# Eukaryotic translation initiation factor 2 subunit gamma (tif213) in Schizosaccharomyces pombe [Q09130]

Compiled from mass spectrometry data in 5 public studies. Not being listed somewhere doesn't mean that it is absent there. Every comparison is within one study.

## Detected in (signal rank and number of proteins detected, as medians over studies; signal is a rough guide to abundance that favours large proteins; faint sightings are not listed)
  cultured cells [#330 of 1800 (4 studies, 280 to 480)]

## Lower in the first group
  Schizosaccharomyces pombe whole-cell lysates; phosphate-free medium for 8 h vs before starvation: 1.8-fold
  Schizosaccharomyces pombe whole-cell lysates; phosphate-free medium for 12 h vs before starvation: 1.9-fold
  Schizosaccharomyces pombe whole-cell lysates; phosphate-free medium for 24 h vs before starvation: 2.4-fold